**Zea mays Glutathione peroxidase (ZEAMMB73_Zm00001d051392)**

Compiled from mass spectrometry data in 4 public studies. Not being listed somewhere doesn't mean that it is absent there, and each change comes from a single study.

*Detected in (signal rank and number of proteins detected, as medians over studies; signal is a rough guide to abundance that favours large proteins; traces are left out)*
- leaf; #640 of 1700 (1 study)
- root; #1200 of 2200 (1 study)

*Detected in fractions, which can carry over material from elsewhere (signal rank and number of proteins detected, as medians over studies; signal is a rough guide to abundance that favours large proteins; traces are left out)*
- root, soluble fraction; #49 of 1100 (1 study)

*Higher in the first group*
- RuBisCO-depleted leaf extracts of maize inbred B73; drought (10 days) vs well-watered, in inbred B73: 2.2x (n=3)

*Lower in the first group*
- leaves of drought-tolerant popcorn inbred line L71 (Zea mays var. everta); water stress vs well-watered: 1.7x (n=3)